# Homo sapiens B4DRW1, cDNA FLJ55805 highly similar to Keratin type II cytoskeletal 4

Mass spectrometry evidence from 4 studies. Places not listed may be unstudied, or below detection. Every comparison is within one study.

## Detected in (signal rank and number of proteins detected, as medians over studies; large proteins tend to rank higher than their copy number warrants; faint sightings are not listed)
vagina (microbial community with Homo sapiens) — rank 23 of 520 (1 study)
municipal wastewater influent (microbial community with Homo sapiens) — rank 490 of 9000 (1 study)
blood platelets — rank 2700 of 4100 (1 study)
SEM cells — rank 4400 of 8100 (1 study)